# Retinal sphingolipids in aged mice returned from a serine/glycine-depleted diet to a control diet

Male C57BL/6J mice ate a serine- and glycine-free diet for 12 months. Some were then switched back to a standard control diet for 4 months and compared with mice kept on the depleted diet, and retinal sphingolipids were profiled by targeted LC-MS/MS. When serine is scarce, serine palmitoyltransferase uses alanine and produces atypical 1-deoxysphingolipids.

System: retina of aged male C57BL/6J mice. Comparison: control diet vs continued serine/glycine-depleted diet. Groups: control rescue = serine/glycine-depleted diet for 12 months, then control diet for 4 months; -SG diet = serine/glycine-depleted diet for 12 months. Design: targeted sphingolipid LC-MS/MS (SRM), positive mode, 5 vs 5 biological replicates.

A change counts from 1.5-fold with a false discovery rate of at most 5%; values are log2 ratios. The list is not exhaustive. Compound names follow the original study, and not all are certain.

Of 40 compounds compared, none was higher and 4 lower in “control rescue” than in “-SG diet”.

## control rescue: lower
name	log2 fold change	replicates agreeing
Cer 18:0;O/18:0	-1.5	5/5
Cer 18:0;O/22:0	-1.0	5/5
Cer 18:0;O/20:0	-0.9	5/5
1-Deoxysphinganine	-0.8	5/5

The lower rows are 1-deoxysphinganine and deoxydihydroceramides with 18:0, 20:0 and 22:0 acyl chains. The fall is modest, about two- to threefold, so deoxysphingolipids produced under serine restriction decline on an ordinary diet within months.